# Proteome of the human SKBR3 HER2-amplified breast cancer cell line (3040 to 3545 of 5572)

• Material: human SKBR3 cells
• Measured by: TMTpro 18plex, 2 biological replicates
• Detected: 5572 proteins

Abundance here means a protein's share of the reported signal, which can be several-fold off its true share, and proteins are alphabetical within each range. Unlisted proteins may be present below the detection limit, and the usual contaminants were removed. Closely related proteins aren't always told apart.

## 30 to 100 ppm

| Symbol | Protein name |
| --- | --- |
| AAMP | Angio-associated migratory cell protein |
| ABCA2 | ATP-binding cassette sub-family A member 2 |
| ABCD1 | ATP-binding cassette sub-family D member 1 |
| ABHD12 | Lysophosphatidylserine lipase ABHD12 |
| ACAD10 | Acyl-CoA dehydrogenase family member 10 |
| ACP1 | Low molecular weight phosphotyrosine protein phosphatase |
| ACY1 | Aminoacylase-1 |
| ADAM10 | Disintegrin and metalloproteinase domain-containing protein 10 |
| ADPRS | ADP-ribosylhydrolase ARH3 |
| ADRM1 | Proteasomal ubiquitin receptor ADRM1 |
| AGFG1 | Arf-GAP domain and FG repeat-containing protein 1 |
| AIDA | Axin interactor, dorsalization-associated protein |
| AJUBA | LIM domain-containing protein ajuba |
| AKAP1 | A-kinase anchor protein 1, mitochondrial |
| ALAD | Delta-aminolevulinic acid dehydratase |
| ALAS1 | 5-aminolevulinate synthase, non-specific, mitochondrial |
| ALG5 | Dolichyl-phosphate beta-glucosyltransferase |
| ALG8 | Dolichyl pyrophosphate Glc1Man9GlcNAc2 alpha-1,3-glucosyltransferase |
| ALYREF | THO complex subunit 4 |
| AMDHD2 | N-acetylglucosamine-6-phosphate deacetylase |
| ANKRD52 | Serine/threonine-protein phosphatase 6 regulatory ankyrin repeat subunit C |
| ANKZF1 | tRNA endonuclease ANKZF1 |
| ANP32A | Acidic leucine-rich nuclear phosphoprotein 32 family member A |
| ANXA8 | Annexin A8 |
| AP1G2 | AP-1 complex subunit gamma-like 2 |
| AP3S1 | AP-3 complex subunit sigma-1 |
| APOO | MICOS complex subunit MIC26 |
| APPL1 | DCC-interacting protein 13-alpha |
| ARB2A | Cotranscriptional regulator ARB2A |
| ARHGEF11 | Rho guanine nucleotide exchange factor 11 |
| ARHGEF40 | Rho guanine nucleotide exchange factor 40 |
| ARID4B | AT-rich interactive domain-containing protein 4B |
| ARL8B | ADP-ribosylation factor-like protein 8B |
| ARMH3 | Armadillo-like helical domain-containing protein 3 |
| ARPC1A | Actin-related protein 2/3 complex subunit 1A |
| ARPC5L | Actin-related protein 2/3 complex subunit 5-like protein |
| ARRB1 | Beta-arrestin-1 |
| ASAP1 | Arf-GAP with SH3 domain, ANK repeat and PH domain-containing protein 1 |
| ASCC2 | Activating signal cointegrator 1 complex subunit 2 |
| ATF7IP | Activating transcription factor 7-interacting protein 1 |
| ATG3 | Ubiquitin-like-conjugating enzyme ATG3 |
| ATP2C1 | Calcium-transporting ATPase type 2C member 1 |
| ATP5IF1 | ATPase inhibitor, mitochondrial |
| ATP5ME | ATP synthase F(0) complex subunit e, mitochondrial |
| ATP6AP2 | Renin receptor |
| ATP6V1B1 | V-type proton ATPase subunit B, kidney isoform |
| ATP6V1F | V-type proton ATPase subunit F |
| AURKA | Aurora kinase A |
| B4GALT1 | Beta-1,4-galactosyltransferase 1 |
| BAG2 | BAG family molecular chaperone regulator 2 |
| BAG3 | BAG family molecular chaperone regulator 3 |
| BCKDK | Branched-chain alpha-ketoacid dehydrogenase kinase |
| BECN1 | Beclin-1 |
| BIN1 | Myc box-dependent-interacting protein 1 |
| BLTP3B | Bridge-like lipid transfer protein family member 3B |
| BOD1L1 | Biorientation of chromosomes in cell division protein 1-like 1 |
| BPHL | Serine hydrolase BPHL |
| BRD8 | Bromodomain-containing protein 8 |
| BUD23 | 18S rRNA (guanine-N(7))-methyltransferase |
| C17orf75 | Protein Njmu-R1 |
| C19orf53 | Leydig cell tumor 10 kDa protein homolog |
| C1orf122 | Uncharacterized protein C1orf122 |
| C8orf82 | UPF0598 protein C8orf82 |
| C9orf78 | Splicing factor C9orf78 |
| CAMSAP1 | Calmodulin-regulated spectrin-associated protein 1 |
| CAMSAP2 | Calmodulin-regulated spectrin-associated protein 2 |
| CAPG | Macrophage-capping protein |
| CAPN7 | Calpain-7 |
| CASP3 | Caspase-3 |
| CASP6 | Caspase-6 |
| CAVIN1 | Caveolae-associated protein 1 |
| CBFB | Core-binding factor subunit beta |
| CCDC12 | Coiled-coil domain-containing protein 12 |
| CCDC134 | Coiled-coil domain-containing protein 134 |
| CCDC43 | Coiled-coil domain-containing protein 43 |
| CCNB1 | G2/mitotic-specific cyclin-B1 |
| CD47 | Leukocyte surface antigen CD47 |
| CD82 | CD82 antigen |
| CDC42BPG | Serine/threonine-protein kinase MRCK gamma |
| CDCP1 | CUB domain-containing protein 1 |
| CDK16 | Cyclin-dependent kinase 16 |
| CDK5RAP2 | CDK5 regulatory subunit-associated protein 2 |
| CDK6 | Cyclin-dependent kinase 6 |
| CDK9 | Cyclin-dependent kinase 9 |
| CDKAL1 | Threonylcarbamoyladenosine tRNA methylthiotransferase |
| CDV3 | Protein CDV3 homolog |
| CEP350 | Centrosome-associated protein 350 |
| CFAP20 | Cilia- and flagella-associated protein 20 |
| CFL2 | Cofilin-2 |
| CHD2 | Chromodomain-helicase-DNA-binding protein 2 |
| CHKA | Choline kinase alpha |
| CHMP3 | Charged multivesicular body protein 3 |
| CHMP4A | Charged multivesicular body protein 4a |
| CLEC16A | Protein CLEC16A |
| CLIC3 | Chloride intracellular channel protein 3 |
| CLPTM1L | Lipid scramblase CLPTM1L |
| CMTR1 | Cap-specific mRNA (nucleoside-2'-O-)-methyltransferase 1 |
| CNOT10 | CCR4-NOT transcription complex subunit 10 |
| COA1 | Cytochrome c oxidase assembly factor 1 homolog |
| COG6 | Conserved oligomeric Golgi complex subunit 6 |
| COG8 | Conserved oligomeric Golgi complex subunit 8 |
| COX5A | Cytochrome c oxidase subunit 5A, mitochondrial |
| COX6C | Cytochrome c oxidase subunit 6C |
| COX7A2L | Cytochrome c oxidase subunit 7A2-like, mitochondrial |
| CPEB4 | Cytoplasmic polyadenylation element-binding protein 4 |
| CROT | Peroxisomal carnitine O-octanoyltransferase |
| CSNK1E | Casein kinase I isoform epsilon |
| CSTB | Cystatin-B |
| CTU2 | Cytoplasmic tRNA 2-thiolation protein 2 |
| CYP20A1 | Cytochrome P450 20A1 |
| CYRIA | CYFIP-related Rac1 interactor A |
| DAD1 | Dolichyl-diphosphooligosaccharide--protein glycosyltransferase subunit DAD1 |
| DAPK3 | Death-associated protein kinase 3 |
| DAZAP1 | DAZ-associated protein 1 |
| DCUN1D5 | DCN1-like protein 5 |
| DDX19A | ATP-dependent RNA helicase DDX19A |
| DDX55 | ATP-dependent RNA helicase DDX55 |
| DENND4B | DENN domain-containing protein 4B |
| DFFB | DNA fragmentation factor subunit beta |
| DGLUCY | D-glutamate cyclase, mitochondrial |
| DHX34 | Probable ATP-dependent RNA helicase DHX34 |
| DIABLO | Diablo IAP-binding mitochondrial protein |
| DIP2A | Disco-interacting protein 2 homolog A |
| DNAJA4 | DnaJ homolog subfamily A member 4 |
| DPY19L1 | Protein C-mannosyl-transferase DPY19L1 |
| DUS2 | tRNA-dihydrouridine(20) synthase [NAD(P)+]-like |
| DUSP3 | Dual specificity protein phosphatase 3 |
| DUT | Deoxyuridine 5'-triphosphate nucleotidohydrolase, mitochondrial |
| DYNLRB1 | Dynein light chain roadblock-type 1 |
| EDC3 | Enhancer of mRNA-decapping protein 3 |
| EFHD2 | EF-hand domain-containing protein D2 |
| EGLN1 | Egl nine homolog 1 |
| EHBP1L1 | EH domain-binding protein 1-like protein 1 |
| EHMT1 | Histone-lysine N-methyltransferase EHMT1 |
| EIF1AD | Probable RNA-binding protein EIF1AD |
| EIF3K | Eukaryotic translation initiation factor 3 subunit K |
| EIF4E2 | Eukaryotic translation initiation factor 4E type 2 |
| EIPR1 | EARP and GARP complex-interacting protein 1 |
| ELMOD2 | ELMO domain-containing protein 2 |
| ELP3 | Elongator complex protein 3 |
| EMG1 | Ribosomal RNA small subunit methyltransferase NEP1 |
| EML2 | Echinoderm microtubule-associated protein-like 2 |
| ENAH | Protein enabled homolog |
| ENO2 | Gamma-enolase |
| ENOPH1 | Enolase-phosphatase E1 |
| ENTPD6 | Ectonucleoside triphosphate diphosphohydrolase 6 |
| EP400 | E1A-binding protein p400 |
| ERCC4 | DNA repair endonuclease XPF |
| ERLIN2 | Erlin-2 |
| EWSR1 | RNA-binding protein EWS |
| EXOC5 | Exocyst complex component 5 |
| EXOSC7 | Exosome complex component RRP42 |
| EXOSC9 | Exosome complex component RRP45 |
| FAM120B | Constitutive coactivator of peroxisome proliferator-activated receptor gamma |
| FAM120C | Constitutive coactivator of PPAR-gamma-like protein 2 |
| FBXO7 | F-box only protein 7 |
| FDX1 | Adrenodoxin, mitochondrial |
| FOXP1 | Forkhead box protein P1 |
| FUCA1 | Tissue alpha-L-fucosidase |
| FXR2 | RNA-binding protein FXR2 |
| GABARAPL2 | Gamma-aminobutyric acid receptor-associated protein-like 2 |
| GALM | Galactose mutarotase |
| GALNT10 | Polypeptide N-acetylgalactosaminyltransferase 10 |
| GALNT2 | Polypeptide N-acetylgalactosaminyltransferase 2 |
| GALNT3 | Polypeptide N-acetylgalactosaminyltransferase 3 |
| GATC | Glutamyl-tRNA(Gln) amidotransferase subunit C, mitochondrial |
| GGA2 | ADP-ribosylation factor-binding protein GGA2 |
| GGPS1 | Geranylgeranyl pyrophosphate synthase |
| GHDC | GH3 domain-containing protein |
| GLA | Alpha-galactosidase A |
| GLTP | Glycolipid transfer protein |
| GMDS | GDP-mannose 4,6 dehydratase |
| GMFB | Glia maturation factor beta |
| GNAI2 | Guanine nucleotide-binding protein G(i) subunit alpha-2 |
| GOLPH3L | Golgi phosphoprotein 3-like |
| GRAMD4 | GRAM domain-containing protein 4 |
| GSK3A | Glycogen synthase kinase-3 alpha |
| GSTCD | Glutathione S-transferase C-terminal domain-containing protein |
| GTF2E2 | Transcription initiation factor IIE subunit beta |
| GTF2H3 | General transcription factor IIH subunit 3 |
| H3-7 | Histone H3-7 |
| HAGH | Hydroxyacylglutathione hydrolase, mitochondrial |
| HGH1 | Protein HGH1 homolog |
| HMGB2 | High mobility group protein B2 |
| HMGN2 | Non-histone chromosomal protein HMG-17 |
| HOOK3 | Protein Hook homolog 3 |
| HPS3 | BLOC-2 complex member HPS3 |
| HPS6 | BLOC-2 complex member HPS6 |
| IFI16 | Gamma-interferon-inducible protein 16 |
| IFT27 | Intraflagellar transport protein 27 homolog |
| IGBP1 | Immunoglobulin-binding protein 1 |
| ILKAP | Integrin-linked kinase-associated serine/threonine phosphatase 2C |
| IMPA1 | Inositol monophosphatase 1 |
| INCENP | Inner centromere protein |
| INTS11 | Integrator complex subunit 11 |
| INTS9 | Integrator complex subunit 9 |
| IRF6 | Interferon regulatory factor 6 |
| ITFG1 | T-cell immunomodulatory protein |
| ITGA5 | Integrin alpha-5 |
| ITGB5 | Integrin beta-5 |
| IVL | Involucrin |
| IWS1 | Protein IWS1 homolog |
| JADE3 | Protein Jade-3 |
| JMY | Junction-mediating and -regulatory protein |
| KANK2 | KN motif and ankyrin repeat domain-containing protein 2 |
| KANSL3 | KAT8 regulatory NSL complex subunit 3 |
| KDSR | 3-ketodihydrosphingosine reductase |
| KGD4 | Alpha-ketoglutarate dehydrogenase component 4 |
| KHDRBS1 | KH domain-containing, RNA-binding, signal transduction-associated protein 1 |
| KIAA0319L | Dyslexia-associated protein KIAA0319-like protein |
| KIF20B | Kinesin-like protein KIF20B |
| KIF21A | Kinesin-like protein KIF21A |
| KIF22 | Kinesin-like protein KIF22 |
| KLC1 | Kinesin light chain 1 |
| KLC2 | Kinesin light chain 2 |
| KLHDC4 | Kelch domain-containing protein 4 |
| KNOP1 | Lysine-rich nucleolar protein 1 |
| KPNA1 | Importin subunit alpha-5 |
| L1CAM | Neural cell adhesion molecule L1 |
| LAMTOR2 | Ragulator complex protein LAMTOR2 |
| LGMN | Legumain |
| LIG4 | DNA ligase 4 |
| LIMK2 | LIM domain kinase 2 |
| LLGL1 | Lethal(2) giant larvae protein homolog 1 |
| LMAN1 | Protein ERGIC-53 |
| LNPK | Endoplasmic reticulum junction formation protein lunapark |
| LPCAT2 | Lysophosphatidylcholine acyltransferase 2 |
| LPCAT4 | Lysophospholipid acyltransferase LPCAT4 |
| LRATD2 | Protein LRATD2 |
| LSM8 | U6 snRNA-associated Sm-like protein LSm8 |
| LYN | Tyrosine-protein kinase Lyn |
| LZIC | Protein LZIC |
| MACO1 | Macoilin |
| MACROD1 | ADP-ribose glycohydrolase MACROD1 |
| MAN2B2 | Epididymis-specific alpha-mannosidase |
| MAN2C1 | Alpha-mannosidase 2C1 |
| MAPK8 | Mitogen-activated protein kinase 8 |
| MAPKAPK2 | MAP kinase-activated protein kinase 2 |
| MARF1 | Meiosis regulator and mRNA stability factor 1 |
| MB | Myoglobin |
| MBLAC2 | Acyl-coenzyme A thioesterase MBLAC2 |
| MCM3AP | Germinal-center associated nuclear protein |
| MCUB | Calcium uniporter regulatory subunit MCUb, mitochondrial |
| MED16 | Mediator of RNA polymerase II transcription subunit 16 |
| MED20 | Mediator of RNA polymerase II transcription subunit 20 |
| MEMO1 | Protein MEMO1 |
| METAP1 | Methionine aminopeptidase 1 |
| METTL1 | tRNA (guanine-N(7)-)-methyltransferase |
| METTL14 | N(6)-adenosine-methyltransferase non-catalytic subunit METTL14 |
| METTL2B | tRNA N(3)-cytidine methyltransferase METTL2B |
| MFSD5 | Molybdate-anion transporter |
| MGST3 | Glutathione S-transferase 3, mitochondrial |
| MICALL1 | MICAL-like protein 1 |
| MIEF1 | Mitochondrial ribosome and complex I assembly factor AltMIEF1 |
| MIEN1 | Migration and invasion enhancer 1 |
| MLH1 | DNA mismatch repair protein Mlh1 |
| MLPH | Melanophilin |
| MPST | 3-mercaptopyruvate sulfurtransferase |
| MRM1 | rRNA methyltransferase 1, mitochondrial |
| MRPL18 | Large ribosomal subunit protein uL18m |
| MRPL23 | Large ribosomal subunit protein uL23m |
| MRPL50 | Large ribosomal subunit protein mL50 |
| MRPL53 | Large ribosomal subunit protein mL53 |
| MRPS26 | Small ribosomal subunit protein mS26 |
| MT-ND4 | NADH-ubiquinone oxidoreductase chain 4 |
| MTG1 | Mitochondrial ribosome-associated GTPase 1 |
| MTMR1 | Phosphatidylinositol-3-phosphate phosphatase MTMR1 |
| MTX1 | Metaxin-1 |
| MTX2 | Metaxin-2 |
| MVB12A | Multivesicular body subunit 12A |
| MYEF2 | Myelin expression factor 2 |
| NAA10 | N-alpha-acetyltransferase 10 |
| NAGLU | Alpha-N-acetylglucosaminidase |
| NAV1 | Neuron navigator 1 |
| NCK1 | SH2/SH3 adapter protein NCK1 |
| NDC80 | Kinetochore protein NDC80 homolog |
| NDUFA12 | NADH dehydrogenase [ubiquinone] 1 alpha subcomplex subunit 12 |
| NDUFA7 | NADH dehydrogenase [ubiquinone] 1 alpha subcomplex subunit 7 |
| NDUFAF2 | NADH dehydrogenase [ubiquinone] 1 alpha subcomplex assembly factor 2 |
| NDUFB1 | NADH dehydrogenase [ubiquinone] 1 beta subcomplex subunit 1 |
| NDUFS5 | NADH dehydrogenase [ubiquinone] iron-sulfur protein 5 |
| NELFB | Negative elongation factor B |
| NELFE | Negative elongation factor E |
| NENF | Neudesin |
| NEPRO | Nucleolus and neural progenitor protein |
| NFIA | Nuclear factor 1 A-type |
| NFS1 | Cysteine desulfurase |
| NFU1 | NFU1 iron-sulfur cluster scaffold homolog, mitochondrial |
| NISCH | Nischarin |
| NLE1 | Notchless protein homolog 1 |
| NLRX1 | NLR family member X1 |
| NME3 | Nucleoside diphosphate kinase 3 |
| NQO2 | Ribosyldihydronicotinamide dehydrogenase [quinone] |
| NSD1 | Histone-lysine N-methyltransferase, H3 lysine-36 specific |
| NSD2 | Histone-lysine N-methyltransferase NSD2 |
| NSRP1 | Nuclear speckle splicing regulatory protein 1 |
| NT5C | 5'(3')-deoxyribonucleotidase, cytosolic type |
| NTPCR | Cancer-related nucleoside-triphosphatase |
| NUCKS1 | Nuclear ubiquitous casein and cyclin-dependent kinase substrate 1 |
| NUDT15 | Nucleotide triphosphate diphosphatase NUDT15 |
| NUP35 | Nucleoporin NUP35 |
| NUP43 | Nucleoporin Nup43 |
| PABPN1 | Polyadenylate-binding protein 2 |
| PACSIN2 | Protein kinase C and casein kinase substrate in neurons protein 2 |
| PBX1 | Pre-B-cell leukemia transcription factor 1 |
| PCIF1 | mRNA (2'-O-methyladenosine-N(6)-)-methyltransferase |
| PDPR | Pyruvate dehydrogenase phosphatase regulatory subunit, mitochondrial |
| PEF1 | Peflin |
| PEX11A | Peroxisomal membrane protein 11A |
| PGM2L1 | Glucose 1,6-bisphosphate synthase |
| PGR | Progesterone receptor |
| PHC2 | Polyhomeotic-like protein 2 |
| PHRF1 | PHD and RING finger domain-containing protein 1 |
| PI4K2A | Phosphatidylinositol 4-kinase type 2-alpha |
| PIN1 | Peptidyl-prolyl cis-trans isomerase NIMA-interacting 1 |
| PLA2G15 | Lysosomal phospholipase A and acyltransferase |
| PLCH1 | 1-phosphatidylinositol 4,5-bisphosphate phosphodiesterase eta-1 |
| PLXNB1 | Plexin-B1 |
| PNKP | Bifunctional polynucleotide phosphatase/kinase |
| POLB | DNA polymerase beta |
| POLE | DNA polymerase epsilon catalytic subunit A |
| POLR3B | DNA-directed RNA polymerase III subunit RPC2 |
| PPIC | Peptidyl-prolyl cis-trans isomerase C |
| PPIL1 | Peptidyl-prolyl cis-trans isomerase-like 1 |
| PPIP5K1 | Inositol hexakisphosphate and diphosphoinositol-pentakisphosphate kinase 1 |
| PPM1B | Protein phosphatase 1B |
| PPP1R10 | Serine/threonine-protein phosphatase 1 regulatory subunit 10 |
| PPP1R18 | Phostensin |
| PPP4C | Serine/threonine-protein phosphatase 4 catalytic subunit |
| PPP6C | Serine/threonine-protein phosphatase 6 catalytic subunit |
| PRKRA | Interferon-inducible double-stranded RNA-dependent protein kinase activator A |
| PRODH | Proline dehydrogenase 1, mitochondrial |
| PRRC1 | Protein PRRC1 |
| PRUNE1 | Exopolyphosphatase PRUNE1 |
| PSMG1 | Proteasome assembly chaperone 1 |
| PSTPIP2 | Proline-serine-threonine phosphatase-interacting protein 2 |
| PTDSS2 | Phosphatidylserine synthase 2 |
| PTK7 | Inactive tyrosine-protein kinase 7 |
| PTPN13 | Tyrosine-protein phosphatase non-receptor type 13 |
| PTPN14 | Tyrosine-protein phosphatase non-receptor type 14 |
| PUS1 | Pseudouridylate synthase 1 homolog |
| PUS3 | tRNA pseudouridine(38/39) synthase |
| PXK | PX domain-containing protein kinase-like protein |
| PXN | Paxillin |
| QTRT2 | Queuine tRNA-ribosyltransferase accessory subunit 2 |
| RAB13 | Ras-related protein Rab-13 |
| RAB35 | Ras-related protein Rab-35 |
| RAB3C | Ras-related protein Rab-3C |
| RAB9A | Ras-related protein Rab-9A |
| RABEP2 | Rab GTPase-binding effector protein 2 |
| RABGEF1 | Rab5 GDP/GTP exchange factor |
| RAP2B | Ras-related protein Rap-2b |
| RAPH1 | Ras-associated and pleckstrin homology domains-containing protein 1 |
| RASSF7 | Ras association domain-containing protein 7 |
| RBCK1 | RanBP-type and C3HC4-type zinc finger-containing protein 1 |
| RBM26 | RNA-binding protein 26 |
| RBM42 | RNA-binding protein 42 |
| RBM47 | RNA-binding protein 47 |
| RBMXL1 | RNA binding motif protein, X-linked-like-1 |
| RBPJ | Recombining binding protein suppressor of hairless |
| RBPMS | RNA-binding protein with multiple splicing |
| RCN2 | Reticulocalbin-2 |
| RCOR3 | REST corepressor 3 |
| REXO2 | Oligoribonuclease, mitochondrial |
| RICTOR | Rapamycin-insensitive companion of mTOR |
| RIGI | Antiviral innate immune response receptor RIG-I |
| RMC1 | Regulator of MON1-CCZ1 complex |
| RNASEH2A | Ribonuclease H2 subunit A |
| RNF31 | E3 ubiquitin-protein ligase RNF31 |
| RPRD1A | Regulation of nuclear pre-mRNA domain-containing protein 1A |
| RPS21 | Small ribosomal subunit protein eS21 |
| RPS26 | Small ribosomal subunit protein eS26 |
| RREB1 | Ras-responsive element-binding protein 1 |
| RRN3 | RNA polymerase I-specific transcription initiation factor RRN3 |
| RTN3 | Reticulon-3 |
| RUSF1 | RUS family member 1 |
| SACS | Sacsin |
| SAP30BP | SAP30-binding protein |
| SATB2 | DNA-binding protein SATB2 |
| SCO1 | Protein SCO1 homolog, mitochondrial |
| SEPTIN10 | Septin-10 |
| SEPTIN11 | Septin-11 |
| SF3B5 | Splicing factor 3B subunit 5 |
| SFSWAP | Splicing factor, suppressor of white-apricot homolog |
| SGTA | Small glutamine-rich tetratricopeptide repeat-containing protein alpha |
| SHANK2 | SH3 and multiple ankyrin repeat domains protein 2 |
| SIL1 | Nucleotide exchange factor SIL1 |
| SIPA1 | Signal-induced proliferation-associated protein 1 |
| SIPA1L1 | Signal-induced proliferation-associated 1-like protein 1 |
| SLC35B2 | Adenosine 3'-phospho 5'-phosphosulfate transporter 1 |
| SLC7A5 | Large neutral amino acids transporter small subunit 1 |
| SMARCA1 | SWI/SNF-related matrix-associated actin-dependent regulator of chromatin subfamily A member 1 |
| SMARCA2 | SWI/SNF-related matrix-associated actin-dependent regulator of chromatin subfamily A member 2 |
| SMARCD1 | SWI/SNF-related matrix-associated actin-dependent regulator of chromatin subfamily D member 1 |
| SMN1 | Survival motor neuron protein |
| SMNDC1 | Survival of motor neuron-related-splicing factor 30 |
| SNTB2 | Beta-2-syntrophin |
| SNX15 | Sorting nexin-15 |
| SNX4 | Sorting nexin-4 |
| SOAT1 | Sterol O-acyltransferase 1 |
| SPAST | Spastin |
| SPOUT1 | 28S rRNA (uridine-N(3))-methyltransferase |
| SPRYD4 | SPRY domain-containing protein 4 |
| SQLE | Squalene monooxygenase |
| SQSTM1 | Sequestosome-1 |
| SRC | Proto-oncogene tyrosine-protein kinase Src |
| SREBF1 | Sterol regulatory element-binding protein 1 |
| SRP19 | Signal recognition particle 19 kDa protein |
| SRSF5 | Serine/arginine-rich splicing factor 5 |
| SSR1 | Translocon-associated protein subunit alpha |
| STARD7 | StAR-related lipid transfer protein 7, mitochondrial |
| STAT6 | Signal transducer and activator of transcription 6 |
| STEAP3 | Metalloreductase STEAP3 |
| STRN | Striatin |
| STX12 | Syntaxin-12 |
| STX8 | Syntaxin-8 |
| SUGP1 | SURP and G-patch domain-containing protein 1 |
| SULT1A4 | Sulfotransferase 1A4 |
| SYNJ2BP | Synaptojanin-2-binding protein |
| TAB1 | TGF-beta-activated kinase 1 and MAP3K7-binding protein 1 |
| TAF10 | Transcription initiation factor TFIID subunit 10 |
| TAF2 | Transcription initiation factor TFIID subunit 2 |
| TAF7 | Transcription initiation factor TFIID subunit 7 |
| TARBP1 | tRNA (guanosine(18)-2'-O)-methyltransferase TARBP1 |
| TBC1D2 | TBC1 domain family member 2A |
| TBP | TATA-box-binding protein |
| TEAD1 | Transcriptional enhancer factor TEF-1 |
| TEFM | Transcription elongation factor, mitochondrial |
| TEX30 | Testis-expressed protein 30 |
| THAP12 | 52 kDa repressor of the inhibitor of the protein kinase |
| THBS1 | Thrombospondin-1 |
| TIAL1 | Nucleolysin TIAR |
| TIMELESS | Protein timeless homolog |
| TIMM50 | Mitochondrial import inner membrane translocase subunit TIM50 |
| TLCD4 | TLC domain-containing protein 4 |
| TMCO1 | Calcium load-activated calcium channel |
| TMED3 | Transmembrane emp24 domain-containing protein 3 |
| TMED9 | Transmembrane emp24 domain-containing protein 9 |
| TMEM209 | Transmembrane protein 209 |
| TNFAIP2 | Tumor necrosis factor alpha-induced protein 2 |
| TOMM20 | Mitochondrial import receptor subunit TOM20 homolog |
| TOX4 | TOX high mobility group box family member 4 |
| TPM1 | Tropomyosin alpha-1 chain |
| TPM3 | Tropomyosin alpha-3 chain |
| TPP1 | Tripeptidyl-peptidase 1 |
| TPRG1L | Tumor protein p63-regulated gene 1-like protein |
| TRAPPC4 | Trafficking protein particle complex subunit 4 |
| TRIM21 | E3 ubiquitin-protein ligase TRIM21 |
| TRIP4 | Activating signal cointegrator 1 |
| TRIP6 | Thyroid receptor-interacting protein 6 |
| TRPM4 | Transient receptor potential cation channel subfamily M member 4 |
| TSPAN15 | Tetraspanin-15 |
| TSTD1 | Thiosulfate:glutathione sulfurtransferase |
| TTC27 | Tetratricopeptide repeat protein 27 |
| TTC39C | Tetratricopeptide repeat protein 39C |
| TTC5 | Tetratricopeptide repeat protein 5 |
| TTI2 | TELO2-interacting protein 2 |
| TTPAL | Alpha-tocopherol transfer protein-like |
| TUBG1 | Tubulin gamma-1 chain |
| TXNDC9 | Thioredoxin domain-containing protein 9 |
| TXNL4A | Thioredoxin-like protein 4A |
| UBA52 | Ubiquitin-ribosomal protein eL40 fusion protein |
| UBAC2 | Ubiquitin-associated domain-containing protein 2 |
| UBE2C | Ubiquitin-conjugating enzyme E2 C |
| UBR7 | Putative E3 ubiquitin-protein ligase UBR7 |
| UBXN1 | UBX domain-containing protein 1 |
| UGGT2 | UDP-glucose:glycoprotein glucosyltransferase 2 |
| UNC119B | Protein unc-119 homolog B |
| UPP1 | Uridine phosphorylase 1 |
| USP13 | Ubiquitin carboxyl-terminal hydrolase 13 |
| USP53 | Ubiquitin carboxyl-terminal hydrolase 53 |
| UTP3 | Something about silencing protein 10 |
| VAMP7 | Vesicle-associated membrane protein 7 |
| VANGL1 | Vang-like protein 1 |
| VKORC1L1 | Vitamin K epoxide reductase complex subunit 1-like protein 1 |
| VMA22 | Vacuolar ATPase assembly protein VMA22 |
| VPS39 | Vam6/Vps39-like protein |
| VTCN1 | V-set domain-containing T-cell activation inhibitor 1 |
| WAC | WW domain-containing adapter protein with coiled-coil |
| WARS2 | Tryptophan--tRNA ligase, mitochondrial |
| WDR26 | WD repeat-containing protein 26 |
| WDR41 | WD repeat-containing protein 41 |
| WDR45B | WD repeat domain phosphoinositide-interacting protein 3 |
| WDR47 | WD repeat-containing protein 47 |
| WDR59 | GATOR2 complex protein WDR59 |
| WDR62 | WD repeat-containing protein 62 |
| WDR7 | WD repeat-containing protein 7 |
| WDR73 | Integrator complex assembly factor WDR73 |
| WDR76 | WD repeat-containing protein 76 |
| WDR82 | WD repeat-containing protein 82 |
| WIZ | Protein Wiz |
| XPC | DNA repair protein complementing XP-C cells |
| YIPF3 | Protein YIPF3 |
| YRDC | Threonylcarbamoyl-AMP synthase |
| YTHDC1 | YTH domain-containing protein 1 |
| YTHDF2 | YTH domain-containing family protein 2 |
| ZC3H13 | Zinc finger CCCH domain-containing protein 13 |
| ZC3H7A | Zinc finger CCCH domain-containing protein 7A |
| ZDHHC13 | Palmitoyltransferase ZDHHC13 |
| ZFX | Zinc finger X-chromosomal protein |
| ZNF207 | BUB3-interacting and GLEBS motif-containing protein ZNF207 |
| ZNF512B | Zinc finger protein 512B |
| ZNF827 | Zinc finger protein 827 |
| ZNG1C | Zinc-regulated GTPase metalloprotein activator 1C |
| ZNHIT6 | Box C/D snoRNA protein 1 |
| ZYG11B | Protein zyg-11 homolog B |